Malate dehydrogenase (mdh), Mycobacterium tuberculosis [P9WK13]

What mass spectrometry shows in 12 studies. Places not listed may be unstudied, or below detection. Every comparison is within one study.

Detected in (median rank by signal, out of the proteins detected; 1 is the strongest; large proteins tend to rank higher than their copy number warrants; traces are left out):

- cultured cells: rank 65 of 2000 (11 studies, middle half 51 to 110)

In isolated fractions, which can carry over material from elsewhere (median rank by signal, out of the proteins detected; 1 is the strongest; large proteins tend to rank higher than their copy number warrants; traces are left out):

- cultured cells, culture medium: rank 64 of 760 (2 studies, 38 to 89)

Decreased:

- acid stress pH 4.5 vs pH 6.5 — culture filtrate of Mycobacterium tuberculosis clinical isolate S169 cultures — 1.7x (n=3)